# LOC111769984 – Latherin in Equus caballus

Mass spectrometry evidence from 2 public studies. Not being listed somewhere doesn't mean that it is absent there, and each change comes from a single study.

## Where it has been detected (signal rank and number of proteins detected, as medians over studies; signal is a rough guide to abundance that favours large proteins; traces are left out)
• synovial fluid: no. 400 of 670 (1 study)
• common digital extensor tendon: no. 2200 of 3800 (1 study)

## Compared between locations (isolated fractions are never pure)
• Equus caballus; deep digital flexor tendon vs common digital extensor tendon: 2.2x lower (n=19)